Title: ssaA Secretory antigen SsaA, Staphylococcus aureus

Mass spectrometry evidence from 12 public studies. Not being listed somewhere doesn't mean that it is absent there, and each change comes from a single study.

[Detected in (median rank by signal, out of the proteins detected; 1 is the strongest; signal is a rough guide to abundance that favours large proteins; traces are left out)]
- cultured cells — #640 of 1500 (9 studies, middle half 160 to 690)

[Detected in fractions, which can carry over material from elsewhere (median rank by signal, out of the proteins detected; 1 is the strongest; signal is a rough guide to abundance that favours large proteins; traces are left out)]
- cultured cells, cell surface — #38 of 660 (2 studies, 9 to 67)
- cultured cells, culture medium — #63 of 800 (3 studies, 21 to 180)

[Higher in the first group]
- secreted proteins (TCA-precipitated culture supernatant) of Staphylococcus aureus USA300 LAC grown in TSB for 5 h | xdrA mutant vs wild type, mid-exponential phase (5 h) | 2.5x (n=3)
- Staphylococcus aureus USA300 Lac (JE2) cells | 6 µM L15 (5 h) vs DMSO | 2.2x (n=4)
- cells of Staphylococcus aureus USA300 LAC grown in TSB | 6 h vs 3 h of growth | 2.8x (n=4)
- cells of Staphylococcus aureus USA300 LAC grown in TSB | 16 h vs 3 h of growth | 2.2x (n=4)
- Staphylococcus aureus JE2 (MRSA) cultures grown on agar | growth in milk vs growth on bovine serum | 6.3x (n=5)

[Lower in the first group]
- Staphylococcus aureus NCTC 8325 cells grown in B medium | sorafenib-resistant isolate (1st) vs wild type | 3x (n=4)
- Staphylococcus aureus NCTC 8325 cells grown in B medium | sorafenib-resistant isolate (2nd) vs wild type | 2.6x (n=4)
- Staphylococcus aureus NCTC 8325 cells grown in B medium | sorafenib-resistant isolate (3rd) vs wild type | 2.8x (n=4)
- Staphylococcus aureus NCTC 8325 cultures in exponential growth phase | 3.13 µM I16 vs DMSO, exponential phase | 2.6x (n=3)
- secreted proteins from Staphylococcus aureus USA300 LAC cultures grown in TSB | 16 h vs 3 h of growth | 11x (n=4)
- Staphylococcus aureus JE2 (MRSA) cultures grown on agar | growth on bovine serum vs growth on BHI | 11x (n=5)
- Staphylococcus aureus JE2 (MRSA) cultures grown on agar | growth in milk vs growth on BHI | 1.8x (n=5)

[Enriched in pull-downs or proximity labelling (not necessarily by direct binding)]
- probe-labelled Staphylococcus aureus USA300 cells, avidin pull-down | probe A-PM-P1 10 µM vs DMSO | 3.2x (n=4)
- probe-labelled Staphylococcus aureus USA300 cells, avidin pull-down | probe A-PM-P1 50 µM vs DMSO | 9.6x (n=4)
- probe-labelled Staphylococcus aureus USA300 cells, avidin pull-down | probe Cl-PM-P1 1 µM vs DMSO | 11x (n=4)
- probe-labelled Staphylococcus aureus USA300 cells, avidin pull-down | probe Cl-PM-P1 10 µM vs DMSO | 28x (n=4)